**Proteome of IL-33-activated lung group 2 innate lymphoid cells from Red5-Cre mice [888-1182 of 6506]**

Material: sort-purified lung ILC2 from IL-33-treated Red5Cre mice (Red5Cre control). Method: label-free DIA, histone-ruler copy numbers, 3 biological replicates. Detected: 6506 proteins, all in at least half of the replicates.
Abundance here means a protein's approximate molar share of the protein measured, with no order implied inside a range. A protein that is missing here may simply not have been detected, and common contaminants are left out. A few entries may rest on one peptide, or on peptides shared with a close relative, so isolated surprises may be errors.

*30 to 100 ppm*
Acin1 (Apoptotic chromatin condensation inducer in the nucleus); Acly (ATP-citrate synthase); Acyp1 (Acylphosphatase-1); Adk (Adenosine kinase); Aldh18a1 (Delta-1-pyrroline-5-carboxylate synthase); Aldh2 (Aldehyde dehydrogenase, mitochondrial); Anxa7 (Annexin A7); Arhgap45 (Rho GTPase-activating protein 45); Atp2a3 (Sarcoplasmic/endoplasmic reticulum calcium ATPase 3); Atp5f1d (ATP synthase F(1) complex subunit delta, mitochondrial); Bzw1 (eIF5-mimic protein 2); Casp8 (Caspase-8); Cdipt (CDP-diacylglycerol--inositol 3-phosphatidyltransferase); Coro2a (Coronin-2A); Cpne1 (Copine-1).
Cpsf6 (Cleavage and polyadenylation specificity factor subunit 6); Csnk2a1 (Casein kinase II subunit alpha); Ctbp1 (C-terminal-binding protein 1); Cyb5r3 (NADH-cytochrome b5 reductase 3); Dad1 (Dolichyl-diphosphooligosaccharide--protein glycosyltransferase subunit DAD1); Dlat (Dihydrolipoyllysine-residue acetyltransferase component of pyruvate dehydrogenase complex, mitochondrial); Dock8 (Dedicator of cytokinesis protein 8); Echs1 (Enoyl-CoA hydratase, mitochondrial); Eif3c (Eukaryotic translation initiation factor 3 subunit C); Eif3h (Eukaryotic translation initiation factor 3 subunit H); Eif4e (Eukaryotic translation initiation factor 4E); Eif5 (Eukaryotic translation initiation factor 5); Elmo1 (Engulfment and cell motility protein 1); Erp44 (Endoplasmic reticulum resident protein 44); Faah (Fatty-acid amide hydrolase 1).
Fasn (Fatty acid synthase); Frg1 (Protein FRG1); G6pdx (Glucose-6-phosphate 1-dehydrogenase X); Gars1 (Glycine--tRNA ligase); Gatd3 (Glutamine amidotransferase-like class 1 domain-containing protein 3, mitochondrial); Gfap (Glial fibrillary acidic protein); Gmps (GMP synthase [glutamine-hydrolyzing]); Gpd2 (Glycerol-3-phosphate dehydrogenase, mitochondrial); Gpx4 (Phospholipid hydroperoxide glutathione peroxidase GPX4); Hnrnpul1 (Heterogeneous nuclear ribonucleoprotein U-like protein 1); Hsd17b12 (Very-long-chain 3-oxoacyl-CoA reductase); Ide (Insulin-degrading enzyme); Idh2 (Isocitrate dehydrogenase [NADP], mitochondrial); Lpxn (Leupaxin); Lypla2 (Acyl-protein thioesterase 2).
Lztfl1 (Leucine zipper transcription factor-like protein 1); Mad2l1 (Mitotic spindle assembly checkpoint protein MAD2A); Map4 (Microtubule-associated protein 4); Mapk14 (Mitogen-activated protein kinase 14); Mdp1 (Magnesium-dependent phosphatase 1); Mndal (Myeloid cell nuclear differentiation antigen-like protein); Mob4 (MOB-like protein phocein); Mydgf (Myeloid-derived growth factor); Myg1 (MYG1 exonuclease); Myh6 (Myosin-6); Myl4 (Myosin light chain 4); Napa (Alpha-soluble NSF attachment protein); Ndufa12 (NADH dehydrogenase [ubiquinone] 1 alpha subcomplex subunit 12); Ndufa6 (NADH dehydrogenase [ubiquinone] 1 alpha subcomplex subunit 6); Ndufc2 (NADH dehydrogenase [ubiquinone] 1 subunit C2).
Ndufs8 (NADH dehydrogenase [ubiquinone] iron-sulfur protein 8, mitochondrial); Nhp2 (H/ACA ribonucleoprotein complex subunit 2); Nudt5 (ADP-sugar pyrophosphatase); Pdap1 (28 kDa heat- and acid-stable phosphoprotein); Pdcd6 (Programmed cell death protein 6); Ppp1ca (Serine/threonine-protein phosphatase PP1-alpha catalytic subunit); Prg2 (Bone marrow proteoglycan); Prkacb (cAMP-dependent protein kinase catalytic subunit beta); Prpf8 (Pre-mRNA-processing-splicing factor 8); Psmb9 (Proteasome subunit beta type-9); Rap2c (Ras-related protein Rap-2c); Raver1 (Ribonucleoprotein PTB-binding 1); Ripk3 (Receptor-interacting serine/threonine-protein kinase 3); Rnpep (Aminopeptidase B); Rpa3 (Replication protein A 14 kDa subunit).
Rprd1b (Regulation of nuclear pre-mRNA domain-containing protein 1B); Rps6ka3 (Ribosomal protein S6 kinase alpha-3); Rsu1 (Ras suppressor protein 1); Sash3 (SAM and SH3 domain-containing protein 3); Sec61b (Protein transport protein Sec61 subunit beta); Selenot (Thioredoxin reductase-like selenoprotein T); Sfxn1 (Sideroflexin-1); Sh3kbp1 (SH3 domain-containing kinase-binding protein 1); Smu1 (WD40 repeat-containing protein SMU1); Snrnp70 (U1 small nuclear ribonucleoprotein 70 kDa); Sp110 (Sp110 nuclear body protein); Srp9 (Signal recognition particle 9 kDa protein); Srsf10 (Serine/arginine-rich splicing factor 10); Sucla2 (Succinate--CoA ligase [ADP-forming] subunit beta, mitochondrial); Suclg2 (Succinate--CoA ligase [GDP-forming] subunit beta, mitochondrial).
Sugt1 (Protein SGT1 homolog); Sumo1 (Small ubiquitin-related modifier 1); Tbl2 (Transducin beta-like protein 2); Tmed5 (Transmembrane emp24 domain-containing protein 5); Top2b (DNA topoisomerase 2-beta); Txnrd1 (Thioredoxin reductase 1, cytoplasmic); Ube2m (NEDD8-conjugating enzyme Ubc12); Ube2t (Ubiquitin-conjugating enzyme E2 T); Uchl3 (Ubiquitin carboxyl-terminal hydrolase isozyme L3); Uggt1 (UDP-glucose:glycoprotein glucosyltransferase 1); Uqcr11 (Cytochrome b-c1 complex subunit 10); Uqcrq (Cytochrome b-c1 complex subunit 8); Vapb (Vesicle-associated membrane protein-associated protein B); Vps29 (Vacuolar protein sorting-associated protein 29); Yars1 (Tyrosine--tRNA ligase, cytoplasmic).

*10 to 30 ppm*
Aars1 (Alanine--tRNA ligase, cytoplasmic); Acadm (Medium-chain specific acyl-CoA dehydrogenase, mitochondrial); Acot13 (Acyl-coenzyme A thioesterase 13); Actr1a (Alpha-centractin); Ada (Adenosine deaminase); Adprh (ADP-ribosylhydrolase ARH1); Ahcyl2 (Putative adenosylhomocysteinase 3); Aifm1 (Apoptosis-inducing factor 1, mitochondrial); Aimp2 (Aminoacyl tRNA synthase complex-interacting multifunctional protein 2); Aip (AH receptor-interacting protein); Ak3 (GTP:AMP phosphotransferase AK3, mitochondrial); Alox5 (Polyunsaturated fatty acid 5-lipoxygenase); Ap1m1 (AP-1 complex subunit mu-1); Ap2m1 (AP-2 complex subunit mu); Ap2s1 (AP-2 complex subunit sigma); Apobec3 (DNA dC->dU-editing enzyme APOBEC-3); Arhgap1 (Rho GTPase-activating protein 1); Arrb2 (Beta-arrestin-2); Atp6v1a (V-type proton ATPase catalytic subunit A); Atp6v1b2 (V-type proton ATPase subunit B, brain isoform); Bak1 (Bcl-2 homologous antagonist/killer); Bcap31 (B-cell receptor-associated protein 31); Bcas2 (Pre-mRNA-splicing factor SPF27); Bcat2 (Branched-chain-amino-acid aminotransferase, mitochondrial); Cab39l (Calcium-binding protein 39-like); Casp1 (Caspase-1); Cast (Calpastatin); Cat (Catalase); Ccar2 (Cell cycle and apoptosis regulator protein 2); Cd84 (SLAM family member 5).
Cdk1 (Cyclin-dependent kinase 1); Cdv3 (Protein CDV3); Cggbp1 (CGG triplet repeat-binding protein 1); Copg1 (Coatomer subunit gamma-1); Coro1b (Coronin-1B); Csnk2b (Casein kinase II subunit beta); Ctps1 (CTP synthase 1); Cybc1 (Cytochrome b-245 chaperone 1); Dap (Death-associated protein 1); Ddx46 (Probable ATP-dependent RNA helicase DDX46); Dnm1l (Dynamin-1-like protein); Dnmt1 (DNA (cytosine-5)-methyltransferase 1); Dpm1 (Dolichol-phosphate mannosyltransferase subunit 1); Drg1 (Developmentally-regulated GTP-binding protein 1); Dtymk (Thymidylate kinase); Dync1h1 (Cytoplasmic dynein 1 heavy chain 1); Dynll2 (Dynein light chain 2, cytoplasmic); Dynlrb1 (Dynein light chain roadblock-type 1); Eef1e1 (Eukaryotic translation elongation factor 1 epsilon-1); Eif1a (Eukaryotic translation initiation factor 1A); Emd (Emerin); Eprs1 (Bifunctional glutamate/proline--tRNA ligase); Epx (Eosinophil peroxidase); Esr2 (Estrogen receptor beta); Evl (Ena/VASP-like protein); Exosc4 (Exosome complex component RRP41); Fam98b (Protein FAM98B); Farsa (Phenylalanine--tRNA ligase alpha subunit); Fdps (Farnesyl pyrophosphate synthase); Flii (Protein flightless-1 homolog).
Gart (Trifunctional purine biosynthetic protein adenosine-3); Get3 (ATPase GET3); Gls (Glutaminase kidney isoform, mitochondrial); Gltp (Glycolipid transfer protein); Gnpda1 (Glucosamine-6-phosphate deaminase 1); Gosr2 (Golgi SNAP receptor complex member 2); Gspt1 (Eukaryotic peptide chain release factor GTP-binding subunit ERF3A); Hmga1 (High mobility group protein HMG-I/HMG-Y); Hmgn5 (High mobility group nucleosome-binding domain-containing protein 5); Iars1 (Isoleucine--tRNA ligase, cytoplasmic); Ifi35 (Interferon-induced 35 kDa protein homolog); Il16 (Pro-interleukin-16); Ilf3 (Interleukin enhancer-binding factor 3); Immt (MICOS complex subunit Mic60); Iqgap2 (Ras GTPase-activating-like protein IQGAP2); Isyna1 (Inositol-3-phosphate synthase 1); Jpt2 (Jupiter microtubule associated homolog 2); Kgd4 (Alpha-ketoglutarate dehydrogenase component 4); Kpna3 (Importin subunit alpha-4); Lamtor3 (Ragulator complex protein LAMTOR3); Lap3 (Cytosol aminopeptidase); Lrrfip1 (Leucine-rich repeat flightless-interacting protein 1); Lsm3 (U6 snRNA-associated Sm-like protein LSm3); Luc7l2 (Putative RNA-binding protein Luc7-like 2); Lxn (Latexin); Lypla1 (Acyl-protein thioesterase 1); M6pr (Cation-dependent mannose-6-phosphate receptor); Mat2b (Methionine adenosyltransferase 2 subunit beta); Mcts1 (Malignant T-cell-amplified sequence 1); Mical1 ([F-actin]-monooxygenase MICAL1).
Mri1 (Methylthioribose-1-phosphate isomerase); Mrto4 (mRNA turnover protein 4 homolog); Mta2 (Metastasis-associated protein MTA2); Mtdh (Protein LYRIC); Mtpn (Myotrophin); Mvp (Major vault protein); Myh8 (Myosin-8); Myl3 (Myosin light chain 3); Ndufb1 (NADH dehydrogenase [ubiquinone] 1 beta subcomplex subunit 1); Ndufb4 (NADH dehydrogenase [ubiquinone] 1 beta subcomplex subunit 4); Ndufb5 (NADH dehydrogenase [ubiquinone] 1 beta subcomplex subunit 5, mitochondrial); Ndufb9 (NADH dehydrogenase [ubiquinone] 1 beta subcomplex subunit 9); Ndufs4 (NADH dehydrogenase [ubiquinone] iron-sulfur protein 4, mitochondrial); Ndufs6 (NADH dehydrogenase [ubiquinone] iron-sulfur protein 6, mitochondrial); Necap2 (Adaptin ear-binding coat-associated protein 2); Nsun2 (RNA cytosine C(5)-methyltransferase NSUN2); Numa1 (Nuclear mitotic apparatus protein 1); Nup93 (Nuclear pore complex protein Nup93); Oxct1 (Succinyl-CoA:3-ketoacid coenzyme A transferase 1, mitochondrial); Parp1 (Poly [ADP-ribose] polymerase 1); Parvg (Gamma-parvin); Pbdc1 (Protein PBDC1); Pcnp (PEST proteolytic signal-containing nuclear protein); Pdcl3 (Phosducin-like protein 3); Pdlim2 (PDZ and LIM domain protein 2); Pfas (Phosphoribosylformylglycinamidine synthase); Pgrmc1 (Membrane-associated progesterone receptor component 1); Pitrm1 (Presequence protease, mitochondrial); Pmm2 (Phosphomannomutase 2); Poldip3 (Polymerase delta-interacting protein 3).
Ppih (Peptidyl-prolyl cis-trans isomerase H); Ppm1g (Protein phosphatase 1G); Prpsap1 (Phosphoribosyl pyrophosphate synthase-associated protein 1); Psmb6 (Proteasome subunit beta type-6); Psmd5 (26S proteasome non-ATPase regulatory subunit 5); Psmd8 (26S proteasome non-ATPase regulatory subunit 8); Ptbp3 (Polypyrimidine tract-binding protein 3); Ptpn1 (Tyrosine-protein phosphatase non-receptor type 1); Ptpn6 (Tyrosine-protein phosphatase non-receptor type 6); Ptrh2 (Peptidyl-tRNA hydrolase 2, mitochondrial); Pycr1 (Pyrroline-5-carboxylate reductase 1, mitochondrial); Pygb (Glycogen phosphorylase, brain form); Pym1 (Partner of Y14 and mago); Q91V76 (Ester hydrolase C11orf54 homolog); Qars1 (Glutamine--tRNA ligase); Rab6a (Ras-related protein Rab-6A); Rab8b (Ras-related protein Rab-8B); Rad21 (Double-strand-break repair protein rad21 homolog); Rad23b (UV excision repair protein RAD23 homolog B); Rasal3 (RAS protein activator like-3); Rcsd1 (CapZ-interacting protein); Rer1 (Protein RER1); Rexo2 (Oligoribonuclease, mitochondrial); Rnaseh2c (Ribonuclease H2 subunit C); Rnps1 (RNA-binding protein with serine-rich domain 1); Rpl35a (Large ribosomal subunit protein eL33); Samm50 (Sorting and assembly machinery component 50 homolog); Sap18 (Histone deacetylase complex subunit SAP18); Sar1a (Small COPII coat GTPase SAR1A); Sbds (Ribosome maturation protein SBDS).
Scly (Selenocysteine lyase); Scp2 (Sterol carrier protein 2); Sec13 (Protein SEC13 homolog); Septin6 (Septin-6); Sfxn3 (Sideroflexin-3); Skic8 (Superkiller complex protein 8); Smc1a (Structural maintenance of chromosomes protein 1A); Sms (Spermine synthase); Snw1 (SNW domain-containing protein 1); Snx3 (Sorting nexin-3); Sp100 (Nuclear autoantigen Sp-100); Spr (Sepiapterin reductase); Sptan1 (Spectrin alpha chain, non-erythrocytic 1); Srp14 (Signal recognition particle 14 kDa protein); St3gal6 (Type 2 lactosamine alpha-2,3-sialyltransferase); Stim1 (Stromal interaction molecule 1); Tagln3 (Transgelin-3); Tars1 (Threonine--tRNA ligase 1, cytoplasmic); Tbca (Tubulin-specific chaperone A); Timm13 (Mitochondrial import inner membrane translocase subunit Tim13); Tmed7 (Transmembrane p24-trafficking protein 7); Tmx3 (Protein disulfide-isomerase TMX3); Tnfaip8l2 (Tumor necrosis factor alpha-induced protein 8-like protein 2); Tomm40 (Mitochondrial import receptor subunit TOM40 homolog); Tpd52l2 (Tumor protein D54); Tprg1l (Tumor protein p63-regulated gene 1-like protein); Trap1 (Heat shock protein 75 kDa, mitochondrial); Trmt112 (Multifunctional methyltransferase subunit TRM112-like protein); Ubtf (Nucleolar transcription factor 1); Ufm1 (Ubiquitin-fold modifier 1).
Unc119b (Protein unc-119 homolog B); Usp14 (Ubiquitin carboxyl-terminal hydrolase 14); Utp15 (U3 small nucleolar RNA-associated protein 15 homolog); Vbp1 (Prefoldin subunit 3); Vcl (Vinculin); Vps25 (Vacuolar protein-sorting-associated protein 25); Vps35 (Vacuolar protein sorting-associated protein 35); Vps4b (Vacuolar protein sorting-associated protein 4B); Wdr5 (WD repeat-containing protein 5); Ykt6 (Synaptobrevin homolog YKT6).